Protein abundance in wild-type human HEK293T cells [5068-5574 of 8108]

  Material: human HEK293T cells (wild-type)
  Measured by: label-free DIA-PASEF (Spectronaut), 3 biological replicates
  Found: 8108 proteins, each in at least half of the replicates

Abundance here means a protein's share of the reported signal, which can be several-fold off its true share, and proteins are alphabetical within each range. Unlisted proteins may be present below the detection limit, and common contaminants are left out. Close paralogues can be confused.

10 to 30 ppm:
  Tripartite motif-containing protein 2 (A0A6Q8PF18)
  Exosome complex exonuclease RRP44 (A8QI98)
  Isobutyryl-CoA dehydrogenase, mitochondrial (ACAD8)
  Acyl-CoA-binding domain-containing protein 7 (ACBD7)
  Adrenocortical dysplasia protein homolog (ACD)
  Acyl-coenzyme A thioesterase 8 (ACOT8)
  Lysosomal acid phosphatase (ACP2)
  Actin-related protein 3B (ACTR3B)
  Double-stranded RNA-specific editase 1 (ADARB1)
  1-acyl-sn-glycerol-3-phosphate acyltransferase alpha (AGPAT1)
  Aldo-keto reductase family 1 member B10 (AKR1B10)
  Alpha-1,3/1,6-mannosyltransferase ALG2 (ALG2)
  Alsin (ALS2)
  Activating molecule in BECN1-regulated autophagy protein 1 (AMBRA1)
  AMMECR1-like protein (AMMECR1L)
  Archaemetzincin-2 (AMZ2)
  Anaphase-promoting complex subunit 13 (ANAPC13)
  Ankyrin repeat domain-containing protein 27 (ANKRD27)
  Ankyrin repeat domain-containing protein 50 (ANKRD50)
  Ankyrin repeat domain-containing protein 54 (ANKRD54)
  AP-4 complex subunit epsilon-1 (AP4E1)
  Amyloid protein-binding protein 2 (APPBP2)
  AT-rich interactive domain-containing protein 2 (ARID2)
  Armadillo repeat-containing protein 10 (ARMC10)
  ATPase family AAA domain-containing protein 2B (ATAD2B)
  Cyclic AMP-dependent transcription factor ATF-2 (ATF2)
  Autophagy-related protein 101 (ATG101)
  Copper-transporting ATPase 2 (ATP7B)
  Lipid droplet-regulating VLDL assembly factor AUP1 (AUP1)
  Zinc-alpha-2-glycoprotein (AZGP1)
  5-azacytidine-induced protein 2 (AZI2)
  cDNA FLJ50934, highly similar to Lamin-B1 (B4DZT3)
  cDNA FLJ51426, highly similar to Adapter-related protein complex 3 beta-1 subunit (B4E0B2)
  cDNA FLJ56561 (B4E2S3)
  cDNA FLJ53310, highly similar to Puromycin-sensitive aminopeptidase (B7Z1V9)
  Protein BANP (BANP)
  Ubiquitin carboxyl-terminal hydrolase BAP1 (BAP1)
  BBSome complex member BBS7 (BBS7)
  Breast cancer anti-estrogen resistance protein 1 (BCAR1)
  Breakpoint cluster region protein (BCR)
  Beclin-1 (BECN1)
  Truncated breast and ovarian cancer susceptibility protein 2 (BRCA2)
  Bromodomain-containing protein 1 (BRD1)
  18S rRNA (guanine-N(7))-methyltransferase (BUD23)
  Ester hydrolase C11orf54 (C11orf54)
  UPF0538 protein C2orf76 (C2orf76)
  UPF0669 protein C6orf120 (C6orf120)
  Chromosome 9 open reading frame 19, isoform CRA_a (C9orf19)
  Voltage-dependent L-type calcium channel subunit beta-3 (CACNB3)
  Capping protein, Arp2/3 and myosin-I linker protein 2 (CARMIL2)
  Caspase-8 (CASP8)
  Chromobox protein homolog 6 (CBX6)
  Coiled-coil domain-containing protein 32 (CCDC32)
  Girdin (CCDC88A)
  Coiled-coil domain-containing protein 90B, mitochondrial (CCDC90B)
  G2/mitotic-specific cyclin-B2 (CCNB2)
  Cyclin-H (CCNH)
  Cyclin-L1 (CCNL1)
  Cyclin-L2 (CCNL2)
  Cyclin-Y-like protein 1 (CCNYL1)
  Centriolar coiled-coil protein of 110 kDa (CCP110)
  Membrane cofactor protein (CD46)
  CD99 antigen (CD99)
  Codanin-1 (CDAN1)
  Anaphase-promoting complex subunit CDC26 (CDC26)
  Cell division cycle 7-related protein kinase (CDC7)
  Cell division cycle-associated protein 2 (CDCA2)
  Cyclin-dependent kinase 8 (CDK8)
  Cyclin-dependent kinase 4 inhibitor C (CDKN2C)
  Phosphatidate cytidylyltransferase 2 (CDS2)
  Major centromere autoantigen B (CENPB)
  Centromere-associated protein E (CENPE)
  Centromere protein L (CENPL)
  Centromere protein N (CENPN)
  Centromere protein Q (CENPQ)
  Centrosomal protein of 135 kDa (CEP135)
  Centrosomal protein of 170 kDa protein B (CEP170B)
  CEP192 protein (CEP192)
  Centrosomal protein of 55 kDa (CEP55)
  Centrosomal protein of 78 kDa (CEP78)
  Cingulin (CGN)
  Small ribosomal subunit protein mS37 (CHCHD1)
  N-chimaerin (CHN1)
  Cytosolic iron-sulfur assembly component 2B (CIAO2B)
  Chloride channel CLIC-like protein 1 (CLCC1)
  H(+)/Cl(-) exchange transporter 3 (CLCN3)
  Dual specificity protein kinase CLK2 (CLK2)
  Bis(monoacylglycero)phosphate synthase CLN5 (CLN5)
  Lipid scramblase CLPTM1L (CLPTM1L)
  Metal transporter CNNM2 (CNNM2)
  Metal transporter CNNM4 (CNNM4)
  Centriolin (CNTRL)
  Protein cordon-bleu (COBL)
  Collagen alpha-1(I) chain (COL1A1)
  COMM domain-containing protein 7 (COMMD7)
  Coronin-2A (CORO2A)
  Carnitine O-palmitoyltransferase 1, liver isoform (CPT1A)
  Cyclic AMP-responsive element-binding protein 5 (CREB5)
  CREB-regulated transcription coactivator 3 (CRTC3)
  Very large A-kinase anchor protein (CRYBG3)
  Cullin-7 (CUL7)
  CWF19-like protein 2 (CWF19L2)
  Ubiquitin carboxyl-terminal hydrolase CYLD (CYLD)
  Globin family profile domain-containing protein (D3GKD8)
  Dachshund homolog 1 (DACH1)
  DALR anticodon-binding domain-containing protein 3 (DALRD3)
  DDB1- and CUL4-associated factor 6 (DCAF6)
  m7GpppN-mRNA hydrolase (DCP2)
  Phospholipase DDHD1 (DDHD1)
  Peroxisomal 2,4-dienoyl-CoA reductase [(3E)-enoyl-CoA-producing] (DECR2)
  Diacylglycerol kinase alpha (DGKA)
  Diacylglycerol kinase zeta (DGKZ)
  Dihydroorotate dehydrogenase (quinone), mitochondrial (DHODH)
  Disks large-associated protein 5 (DLGAP5)
  Dystrophin (DMD)
  DmX-like protein 1 (DMXL1)
  DnaJ homolog subfamily C member 11 (DNAJC11)
  Dynamin-binding protein (DNMBP)
  Dedicator of cytokinesis protein 4 (DOCK4)
  Dedicator of cytokinesis protein 9 (DOCK9)
  Ribonuclease 3 (DROSHA)
  Dystrobrevin alpha (DTNA)
  Decapping and exoribonuclease protein (DXO)
  Ectodysplasin-A receptor-associated adapter protein (EDARADD)
  ER degradation-enhancing alpha-mannosidase-like protein 3 (EDEM3)
  Erythroid differentiation-related factor 1 (EDRF1)
  Epidermal growth factor receptor (EGFR)
  Eukaryotic translation initiation factor 4E-binding protein 1 (EIF4EBP1)
  Eukaryotic translation initiation factor 4E transporter (EIF4ENIF1)
  Very long chain fatty acid elongase 1 (ELOVL1)
  Elongator complex protein 5 (ELP5)
  Structure-specific endonuclease subunit EME1 (EME1)
  Echinoderm microtubule-associated protein-like 2 (EML2)
  BRCA2-interacting transcriptional repressor EMSY (EMSY)
  Histone acetyltransferase p300 (EP300)
  Ectopic P granules protein 5 homolog (EPG5)
  Ephrin type-A receptor 4 (EPHA4)
  DNA excision repair protein ERCC-5 (ERCC5)
  3'-5' exoribonuclease 1 (ERI1)
  Glutamate-rich protein 1 (ERICH1)
  Glutamate-rich protein 5 (ERICH5)
  Separin (ESPL1)
  Exonuclease 1 (EXO1)
  Protein phosphatase EYA4 (EYA4)
  Protein FAM83D (FAM83D)
  F-box/LRR-repeat protein 15 (FBXL15)
  F-box only protein 44 (FBXO44)
  F-box only protein 9 (FBXO9)
  F-box/WD repeat-containing protein 11 (FBXW11)
  L-fucose kinase (FCSK)
  FHF complex subunit HOOK interacting protein 2A (FHIP2A)
  FIGNL1-interacting regulator of recombination and mitosis (FIRRM)
  FK506-binding protein-like (FKBPL)
  Dynein assembly factor 5, axonemal (FLJ20397)
  Formin-like protein 2 (FMNL2)
  Formin-binding protein 1 (FNBP1)
  Formin-binding protein 1-like (FNBP1L)
  Forkhead box protein P4 (FOXP4)
  FAD-dependent oxidoreductase domain-containing protein 2 (FOXRED2)
  Protein furry homolog-like (FRYL)
  GRB2-associated-binding protein 1 (GAB1)
  Glutamyl-tRNA(Gln) amidotransferase subunit B, mitochondrial (GATB)
  Ganglioside-induced differentiation-associated protein 2 (GDAP2)
  GDP-D-glucose phosphorylase 1 (GDPGP1)
  Gametogenetin-binding protein 2 (GGNBP2)
  GRB10-interacting GYF protein 1 (GIGYF1)
  D-glucuronyl C5-epimerase (GLCE)
  Glutaminase liver isoform, mitochondrial (GLS2)
  GEM-interacting protein (GMIP)
  Guanine nucleotide-binding protein subunit beta-4 (GNB4)
  Guanine nucleotide-binding protein G(I)/G(S)/G(O) subunit gamma-7 (GNG7)
  Glucosamine-6-phosphate deaminase 2 (GNPDA2)
  Golgi integral membrane protein 4 (GOLIM4)
  Glycerol-3-phosphate acyltransferase 4 (GPAT4)
  Gasdermin-E (GSDME)
  GSK3B-interacting protein (GSKIP)
  General transcription factor IIH subunit 3 (GTF2H3)
  General transcription factor IIH subunit 5 (GTF2H5)
  Probable E3 ubiquitin-protein ligase HERC1 (HERC1)
  HIG1 domain family member 2A, mitochondrial (HIGD2A)
  Heterogeneous nuclear ribonucleoprotein A1-like 2 (HNRNPA1L2)
  Homer protein homolog 1 (HOMER1)
  HSPB1-associated protein 1 (HSPBAP1)
  Little elongation complex subunit 2 (ICE2)
  Intraflagellar transport protein 70A (IFT70A)
  Immunoglobulin superfamily member 3 (IGSF3)
  Inhibitor of growth protein 2 (ING2)
  Inhibitor of growth protein 3 (ING3)
  INO80 complex subunit C (INO80C)
  Inositol polyphosphate 1-phosphatase (INPP1)
  Inositol hexakisphosphate kinase 1 (IP6K1)
  Insulin receptor substrate 2 (IRS2)
  Insulin gene enhancer protein ISL-2 (ISL2)
  Inositol-tetrakisphosphate 1-kinase (ITPK1)
  Inositol 1,4,5-trisphosphate-gated calcium channel ITPR2 (ITPR2)
  Junctional adhesion molecule C (JAM3)
  Bifunctional peptidase and (3S)-lysyl hydroxylase JMJD7 (JMJD7)
  KAT8 regulatory NSL complex subunit 3 (KANSL3)
  Kelch repeat and BTB domain-containing protein 7 (KBTBD7)
  BTB/POZ domain-containing protein KCTD3 (KCTD3)
  Lysine-specific demethylase 2B (KDM2B)
  Lysine-specific demethylase 3A (KDM3A)
  Bifunctional peptidase and arginyl-hydroxylase JMJD5 (KDM8)
  KIAA1267, isoform CRA_a (KIAA1267)
  Kinesin-like protein KIF13A (KIF13A)
  Kinesin-like protein KIF1C (KIF1C)
  Kinesin heavy chain isoform 5A (KIF5A)
  Kinesin-associated protein 3 (KIFAP3)
  Kelch-like protein 18 (KLHL18)
  Histone-lysine N-methyltransferase 2A (KMT2A)
  Histone-lysine N-methyltransferase 2C (KMT2C)
  Outer kinetochore KNL1 complex subunit KNL1 (KNL1)
  KICSTOR complex protein kaptin (KPTN)
  Lethal(3)malignant brain tumor-like protein 3 (L3MBTL3)
  Serine beta-lactamase-like protein LACTB, mitochondrial (LACTB)
  EKC/KEOPS complex subunit LAGE3 (LAGE3)
  Lysosome-associated membrane glycoprotein 1 (LAMP1)
  La-related protein 6 (LARP6)
  Lysocardiolipin acyltransferase 1 (LCLAT1)
  Ligand-dependent corepressor (LCOR)
  Inner nuclear membrane protein Man1 (LEMD3)
  Protein lin-7 homolog A (LIN7A)
  VIP36-like protein (LMAN2L)
  Acyl-CoA:lysophosphatidylglycerol acyltransferase 1 (LPGAT1)
  Leucine-rich repeat and calponin homology domain-containing protein 1 (LRCH1)
  Leucine-rich repeat and calponin homology domain-containing protein 4 (LRCH4)
  Leucine-rich repeat-containing protein 20 (LRRC20)
  U7 snRNA-associated Sm-like protein LSm10 (LSM10)
  Cation-dependent mannose-6-phosphate receptor (M6PR)
  Mitotic spindle assembly checkpoint protein MAD2B (MAD2L2)
  MAP kinase-activating death domain protein (MADD)
  Repressor of RNA polymerase III transcription MAF1 homolog (MAF1)
  Melanoma-associated antigen D1 (MAGED1)
  Mitogen-activated protein kinase kinase kinase 21 (MAP3K21)
  Mitogen-activated protein kinase kinase kinase 3 (MAP3K3)
  Mitogen-activated protein kinase kinase kinase kinase 3 (MAP4K3)
  Microtubule-associated protein 9 (MAP9)
  Mitogen-activated protein kinase 8 (MAPK8)
  MAP kinase-activated protein kinase 2 (MAPKAPK2)
  Meiosis regulator and mRNA stability factor 1 (MARF1)
  Membrane-bound acylglycerophosphatidylinositol O-acyltransferase MBOAT7 (MBOAT7)
  DNA helicase MCM9 (MCM9)
  Mediator of RNA polymerase II transcription subunit 11 (MED11)
  Mediator of RNA polymerase II transcription subunit 13-like (MED13L)
  Homeobox protein Meis1 (MEIS1)
  Maternal embryonic leucine zipper kinase (MELK)
  Probable methyltransferase-like protein 25 (METTL25)
  RNA-binding protein MEX3A (MEX3A)
  Microfibril-associated glycoprotein 3 (MFAP3)
  Mitochondrial fission factor (MFF)
  Mitofusin-1 (MFN1)
  Major facilitator superfamily domain-containing protein 10 (MFSD10)
  [F-actin]-monooxygenase MICAL1 (MICAL1)
  MIT domain-containing protein 1 (MITD1)
  Cyanocobalamin reductase / alkylcobalamin dealkylase (MMACHC)
  Max-binding protein MNT (MNT)
  Molybdenum cofactor sulfurase (MOCOS)
  Molybdenum cofactor biosynthesis protein 1 (MOCS1)
  DBH-like monooxygenase protein 1 (MOXD1)
  M-phase phosphoprotein 8 (MPHOSPH8)
  rRNA methyltransferase 2, mitochondrial (MRM2)
  MRN complex-interacting protein (MRNIP)
  Large ribosomal subunit protein bL32m (MRPL32)
  Male-specific lethal 1 homolog (MSL1)
  Mdm2-binding protein (MTBP)
  Microtubule cross-linking factor 1 (MTCL1)
  Methionyl-tRNA formyltransferase, mitochondrial (MTFMT)
  Methylenetetrahydrofolate reductase (NADPH) (MTHFR)
  Myotubularin-related protein 10 (MTMR10)
  Phosphatidylinositol-3,5-bisphosphate 3-phosphatase MTMR2 (MTMR2)
  5-taurinomethyluridine-[tRNA] synthase subunit MTO1, mitochondrial (MTO1)
  Metaxin-3 (MTX3)
  Myosin-11 (MYH11)
  Unconventional myosin-IXa (MYO9A)
  Deubiquitinase MYSM1 (MYSM1)
  N-alpha-acetyltransferase 80 (NAA80)
  Arylamine N-acetyltransferase 1 (NAT1)
  Nuclear receptor coactivator 2 (NCOA2)
  Nuclear receptor corepressor 2 (NCOR2)
  Natural cytotoxicity triggering receptor 3 ligand 1 (NCR3LG1)
  Nicastrin (NCSTN)
  Nucleoporin NDC1 (NDC1)
  Complex I intermediate-associated protein 30, mitochondrial (NDUFAF1)
  Adaptin ear-binding coat-associated protein 1 (NECAP1)
  Neuralized-like protein 4 (NEURL4)
  NF-kappa-B inhibitor epsilon (NFKBIE)
  Nuclear factor related to kappa-B-binding protein (NFRKB)
  Transcriptional repressor NF-X1 (NFX1)
  Neugrin (NGRN)
  NF-kappa-B inhibitor-interacting Ras-like protein 1 (NKIRAS1)
  NK-tumor recognition protein (NKTR)
  Glucocorticoid receptor (NR3C1)
  Neuronal cell adhesion molecule (NRCAM)
  Histone-lysine N-methyltransferase, H3 lysine-36 specific (NSD1)
  Histone-lysine N-methyltransferase NSD2 (NSD2)
  Protein FAN (NSMAF)
  E3 SUMO-protein ligase NSE2 (NSMCE2)
  Diphosphoinositol polyphosphate phosphohydrolase 3-beta (NUDT11)
  Diphosphoinositol polyphosphate phosphohydrolase 2 (NUDT4)
  Nucleoside diphosphate-linked moiety X motif 6 (NUDT6)
  Mitochondrial coenzyme A diphosphatase NUDT8 (NUDT8)
  Prolyl 3-hydroxylase 3 (P3H3)
  ATPase PAAT (PAAT)
  Phosphoprotein associated with glycosphingolipid-enriched microdomains 1 (PAG1)
  Polyadenylate-binding protein-interacting protein 2 (PAIP2)
  Polyadenylate-binding protein-interacting protein 2B (PAIP2B)
  PAN2-PAN3 deadenylation complex subunit PAN3 (PAN3)
  Polycomb group RING finger protein 2 (PCGF2)
  Phosphoenolpyruvate carboxykinase, cytosolic [GTP] (PCK1)
  PCNA-associated factor (PCLAF)
  Programmed cell death protein 7 (PDCD7)
  Myomegalin (PDE4DIP)
  [Pyruvate dehydrogenase (acetyl-transferring)] kinase isozyme 2, mitochondrial (PDK2)
  [Pyruvate dehydrogenase [acetyl-transferring]]-phosphatase 1, mitochondrial (PDP1)
  All trans-polyprenyl-diphosphate synthase PDSS2 (PDSS2)
  Peroxisomal biogenesis factor 3 (PEX3)
  6-phosphofructo-2-kinase/fructose-2,6-bisphosphatase 3 (PFKFB3)
  Phosphorylated adapter RNA export protein (PHAX)
  PHD finger protein 14 (PHF14)
  Pleckstrin homology-like domain family B member 2 (PHLDB2)
  PH domain leucine-rich repeat-containing protein phosphatase 1 (PHLPP1)
  PHD and RING finger domain-containing protein 1 (PHRF1)
  E3 SUMO-protein ligase PIAS2 (PIAS2)
  E3 SUMO-protein ligase PIAS4 (PIAS4)
  GPI-anchor transamidase component PIGT (PIGT)
  Phosphoinositide 3-kinase adapter protein 1 (PIK3AP1)
  Phosphatidylinositol 3-kinase regulatory subunit alpha (PIK3R1)
  Phosphatidylserine decarboxylase proenzyme, mitochondrial (PISD)
  E3 ubiquitin-protein ligase Praja-1 (PJA1)
  Homeobox protein PKNOX2 (PKNOX2)
  5'-3' exonuclease PLD3 (PLD3)
  Puratrophin-1 (PLEKHG4)
  Phosphomannomutase 1 (PMM1)
  Pogo transposable element with KRAB domain (POGK)
  DNA polymerase lambda (POLL)
  DNA-directed RNA polymerase II subunit GRINL1A (POLR2M)
  POU domain, class 3, transcription factor 2 (POU3F2)
  Liprin-alpha-3 (PPFIA3)
  Apoptosis-stimulating of p53 protein 1 (PPP1R13B)
  Protein phosphatase 1 regulatory subunit 3E (PPP1R3E)
  Serine/threonine-protein phosphatase 2A regulatory subunit B'' subunit gamma (PPP2R3C)
  PRR5-ARHGAP8 readthrough (PRR5-ARHGAP8)
  Peroxiredoxin-like 2A (PRXL2A)
  Phosphatidylserine synthase 1 (PTDSS1)
  Prostaglandin reductase 3 (PTGR3)
  Protein tyrosine phosphatase type IVA 2 (PTP4A2)
  Tyrosine-protein phosphatase non-receptor type 2 (PTPN2)
  6-pyruvoyl tetrahydrobiopterin synthase (PTS)
  Pituitary tumor-transforming gene 1 protein-interacting protein (PTTG1IP)
  tRNA pseudouridine synthase-like 1 (PUSL1)
  BM-020 (Q9NZD7)
  Sulfhydryl oxidase 2 (QSOX2)
  R3H domain-containing protein 4 (R3HDM4)
  Ras-related protein Rab-22A (RAB22A)
  Ras-related protein Rab-24 (RAB24)
  Ras-related protein Rab-34 (RAB34)
  Rab-like protein 2A (RABL2A/RABL2B)
  Rab-like protein 3 (RABL3)
  Retinoic acid-induced protein 1 (RAI1)
  Ras-specific guanine nucleotide-releasing factor RalGPS2 (RALGPS2)
  Ran guanine nucleotide release factor (RANGRF)
  Rap guanine nucleotide exchange factor 1 (RAPGEF1)
  Ras GTPase-activating protein 2 (RASA2)
  RB1-inducible coiled-coil protein 1 (RB1CC1)
  Probable RNA-binding protein 23 (RBM23)
  RNA-binding protein 38 (RBM38)
  RNA-binding protein 45 (RBM45)
  RNA-binding protein 47 (RBM47)
  Riboflavin kinase (RFK)
  Rho-related GTP-binding protein RhoC (RHOC)
  Mitochondrial Rho GTPase 1 (RHOT1)
  Chaperone Ric-8B (RIC8B)
  Required for meiotic nuclear division protein 1 homolog (RMND1)
  E3 ubiquitin-protein ligase RNF10 (RNF10)
  Roundabout homolog 1 (ROBO1)
  Protein rogdi homolog (ROGDI)
  Retinitis pigmentosa 9 protein (RP9)
  Ribonuclease P protein subunit p25-like protein (RPP25L)
  Active regulator of SIRT1 (RPS19BP1)
  Ras-related GTP-binding protein A (RRAGA)
  Lysine-specific demethylase 9 (RSBN1)
  NAD(P)H oxidoreductase RTN4IP1, mitochondrial (RTN4IP1)
  Retinoic acid receptor RXR-beta (RXRB)
  DNA-binding protein SATB2 (SATB2)
  Myotubularin-related protein 13 (SBF2)
  S phase cyclin A-associated protein in the endoplasmic reticulum (SCAPER)
  Scavenger receptor class B member 1 (SCARB1)
  Saccharopine dehydrogenase-like oxidoreductase (SCCPDH)
  Syndecan-2 (SDC2)
  Succinate dehydrogenase cytochrome b560 subunit, mitochondrial (SDHC)
  Selenocysteine insertion sequence-binding protein 2 (SECISBP2)
  Protein adenylyltransferase SelO, mitochondrial (SELENOO)
  Sentrin-specific protease 2 (SENP2)
  Sentrin-specific protease 7 (SENP7)
  Sentrin-specific protease 8 (SENP8)
  O-phosphoseryl-tRNA(Sec) selenium transferase (SEPSECS)
  N-lysine methyltransferase SETD6 (SETD6)
  Splicing factor, suppressor of white-apricot homolog (SFSWAP)
  Shugoshin 1 (SGO1)
  SH2 domain-containing protein 4A (SH2D4A)
  E3 ubiquitin-protein ligase SHPRH (SHPRH)
  Sialate O-acetylesterase (SIAE)
  SKA complex subunit 1 (SKA1)
  Histone RNA hairpin-binding protein (SLBP)
  Solute carrier family 12 member 6 (SLC12A6)
  Neutral amino acid transporter A (SLC1A4)
  Mitochondrial 2-oxodicarboxylate carrier (SLC25A21)
  Mitochondrial glutamate carrier 1 (SLC25A22)
  Solute carrier family 35 member F2 (SLC35F2)
  Glucose-6-phosphate exchanger SLC37A4 (SLC37A4)
  Zinc transporter ZIP10 (SLC39A10)
  Telomerase-binding protein EST1A (SMG6)
  Protein-lysine N-methyltransferase SMYD4 (SMYD4)
  U4/U6.U5 small nuclear ribonucleoprotein 27 kDa protein (SNRNP27)
  Spermatogenesis-associated protein 20 (SPATA20)
  SPATS2-like protein (SPATS2L)
  28S rRNA (uridine-N(3))-methyltransferase (SPOUT1)
  Signal transducer and activator of transcription 6 (STAT6)
  Stomatin (STOM)
  Syntaxin-16 (STX16)
  Syntaxin-2 (STX2)
  Succinyl-CoA:glutarate CoA-transferase (SUGCT)
  Sulfotransferase 1A3 (SULT1A3/SULT1A4)
  Pre-mRNA-splicing factor SYF2 (SYF2)
  KICSTOR complex protein SZT2 (SZT2)
  TGF-beta-activated kinase 1 and MAP3K7-binding protein 2 (TAB2)
  TAF5-like RNA polymerase II p300/CBP-associated factor-associated factor 65 kDa subunit 5L (TAF5L)
  TBC1 domain family member 10A (TBC1D10A)
  TBC1 domain family member 22B (TBC1D22B)
  TBC1 domain family member 2B (TBC1D2B)
  TBC domain-containing protein kinase-like protein (TBCK)
  G/T mismatch-specific thymine DNA glycosylase (TDG)
  Tectonin beta-propeller repeat-containing protein 2 (TECPR2)
  TEPSIN adaptor related protein complex 4 accessory protein (TEPSIN)
  Transcription factor AP-2-alpha (TFAP2A)
  Transcription factor AP-4 (TFAP4)
  Protein-glutamine gamma-glutamyltransferase 2 (TGM2)
  Protein THEM6 (THEM6)
  Protein THEMIS2 (THEMIS2)
  U6 snRNA (guanine-N(2))-methyltransferase THUMPD2 (THUMPD2)
  Rho guanine nucleotide exchange factor TIAM1 (TIAM1)
  TIR domain-containing adapter molecule 2 (TICAM2/TMED7)
  Serine/threonine-protein kinase tousled-like 1 (TLK1)
  Translation machinery-associated protein 16 (TMA16)
  Calcium load-activated calcium channel (TMCO1)
  Voltage-gated monoatomic cation channel TMEM109 (TMEM109)
  Transmembrane protein 126A (TMEM126A)
  Transmembrane protein 168 (TMEM168)
  Transmembrane protein 214 (TMEM214)
  Protein O-mannosyl-transferase TMTC3 (TMTC3)
  Thioredoxin-related transmembrane protein 2 (TMX2)
  Protein disulfide-isomerase TMX3 (TMX3)
  Thioredoxin-related transmembrane protein 4 (TMX4)
  Tensin-3 (TNS3)
  DNA topoisomerase 3-alpha (TOP3A)
  DNA topoisomerase 3-beta-1 (TOP3B)
  Torsin-1A-interacting protein 2 (TOR1AIP2)
  Torsin-1B (TOR1B)
  Torsin-3A (TOR3A)
  Tripeptidyl-peptidase 1 (TPP1)
  E3 ubiquitin-protein ligase TRAF7 (TRAF7)
  TRAF-type zinc finger domain-containing protein 1 (TRAFD1)
  Trafficking protein particle complex subunit 10 (TRAPPC10)
  Trafficking protein particle complex subunit 6A (TRAPPC6A)
  Trafficking protein particle complex subunit 6B (TRAPPC6B)
  Tripartite motif-containing protein 3 (TRIM3)
  E3 ubiquitin-protein ligase TRIM32 (TRIM32)
  Tripartite motif-containing protein 5 (TRIM5)
  E3 ubiquitin-protein ligase TRIM56 (TRIM56)
  Mitochondrial tRNA-specific 2-thiouridylase 1 (TRMU)
  tRNA selenocysteine 1-associated protein 1 (TRNAU1AP)
  TSC22 domain family protein 2 (TSC22D2)
  Tetratricopeptide repeat protein 39B (TTC39B)
  Terminal uridylyltransferase 7 (TUT7)
  tRNA wybutosine-synthesizing protein 5 (TYW5)
  Ubiquitin conjugating enzyme E2 A (UBE2A)
  E3 ubiquitin-protein ligase UBR3 (UBR3)
  UBX domain-containing protein 2B (UBXN2B)
  Ubiquitin carboxyl-terminal hydrolase 25 (USP25)
  Ubiquitin carboxyl-terminal hydrolase 32 (USP32)
  Ubiquitin specific peptidase 40 (USP40)
  Ubiquitin carboxyl-terminal hydrolase 42 (USP42)
  Ubiquitin carboxyl-terminal hydrolase 46 (USP46)
  rRNA-processing protein UTP23 homolog (UTP23)
  Intermembrane lipid transfer protein VPS13B (VPS13B)
  Intermembrane lipid transfer protein VPS13D (VPS13D)
  WASH complex subunit 2C (WASHC2C)
  WD repeat-containing protein 37 (WDR37)
  WD repeat domain phosphoinositide-interacting protein 4 (WDR45)
  WD repeat-containing protein 76 (WDR76)
  WD and tetratricopeptide repeats protein 1 (WDTC1)
  Bifunctional 3'-5' exonuclease/ATP-dependent helicase WRN (WRN)
  Carbohydrate deacetylase (YDJC)
  Zinc finger and BTB domain-containing protein 2 (ZBTB2)
  Transcriptional regulator Kaiso (ZBTB33)
  Zinc finger CCHC-type and RNA-binding motif-containing protein 1 (ZCRB1)
  AN1-type zinc finger protein 1 (ZFAND1)
  Abscission/NoCut checkpoint regulator (ZFYVE19)
  Zinc finger FYVE domain-containing protein 26 (ZFYVE26)
  Zinc finger CCCH-type with G patch domain-containing protein (ZGPAT)
  Zinc finger protein 268 (ZNF268)
  Zinc finger protein 277 (ZNF277)
  Zinc finger protein 414 (ZNF414)
  Zinc finger protein 512 (ZNF512)
  Zinc finger protein 579 (ZNF579)
  Zinc finger protein 609 (ZNF609)
  Zinc finger protein 644 (ZNF644)